## Bloc1s4, Biogenesis of lysosomal organelles complex 1 subunit 4 in Rattus norvegicus

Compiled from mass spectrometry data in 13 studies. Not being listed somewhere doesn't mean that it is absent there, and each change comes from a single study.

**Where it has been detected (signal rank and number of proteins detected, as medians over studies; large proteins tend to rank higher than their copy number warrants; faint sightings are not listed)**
kidney  #2900 of 7600 (2 studies, 2700 to 3100)
heart primordium  #3500 of 7200 (1 study)
cardiomyocytes  #2700 of 4000 (1 study)
NR8383 cells  #3300 of 6000 (1 study)
atrial cardiomyocytes  #3000 of 4400 (1 study)
glomerulus  #3900 of 6200 (1 study)
kidney tubules  #3800 of 5900 (1 study)
primitive heart tube  #4300 of 7100 (1 study)
testis  #3800 of 5600 (1 study)
heart  #4200 of 6700 (1 study)
bone marrow mesenchymal stromal cells  #5000 of 7300 (1 study)
hippocampus  #5700 of 8900 (2 studies, 5200 to 6300)
INS-1E cells  #6800 of 10000 (1 study)

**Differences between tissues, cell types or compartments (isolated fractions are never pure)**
cytoplasm vs total lysate — Rattus norvegicus INS-1E cells — 1.6-fold higher (n=3)